## Thiamin pyrophosphokinase thiamin-binding domain-containing protein (Tc00.1047053509683.124) in Trypanosoma cruzi

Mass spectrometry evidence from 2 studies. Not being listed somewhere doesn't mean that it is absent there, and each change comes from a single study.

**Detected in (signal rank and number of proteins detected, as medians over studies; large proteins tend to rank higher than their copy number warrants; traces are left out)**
• epimastigotes; rank 340 of 7500 (1 study)
• trypomastigotes; rank 450 of 3400 (1 study)
• amastigotes; rank 2000 of 4700 (1 study)
• cultured cells; rank 1300 of 1900 (1 study)

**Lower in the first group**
• Trypanosoma cruzi CL Brener parasites; amastigote vs epimastigote stage: 9.3x (n=8)